== Uncharacterized protein (SET) in Gallus gallus ==

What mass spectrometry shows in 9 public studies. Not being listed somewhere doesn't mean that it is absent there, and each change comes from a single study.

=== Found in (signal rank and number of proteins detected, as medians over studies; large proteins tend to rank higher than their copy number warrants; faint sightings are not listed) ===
• midbrain — rank 94 of 5800 (1 study)
• brain — rank 160 of 6300 (1 study)
• DT40 cells — rank 180 of 5100 (2 studies, 61 to 300)
• bursa of Fabricius (Gallus gallus with Reticuloendotheliosis virus) — rank 510 of 5600 (1 study)
• liver — rank 910 of 3300 (2 studies, 780 to 1000)
• skeletal muscle — rank 650 of 1000 (1 study)

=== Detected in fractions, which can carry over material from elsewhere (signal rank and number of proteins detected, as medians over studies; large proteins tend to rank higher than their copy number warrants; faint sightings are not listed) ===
• DT40 cells, chromatin — rank 1000 of 4200 (1 study)

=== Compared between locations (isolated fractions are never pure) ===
• migrasomes (collagen) vs cell body, in Gallus gallus embryo cells: 1.7× lower (n=3)
• migrasomes (trypsin) vs cell body, in Gallus gallus embryo cells: 1.9× lower (n=2)

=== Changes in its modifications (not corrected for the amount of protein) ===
• S15 phosphorylation (F2Z4L4): 4 h incubation at 37.8 °C vs diapause, in chicken embryos (blastoderm): 1.3× higher (n=3)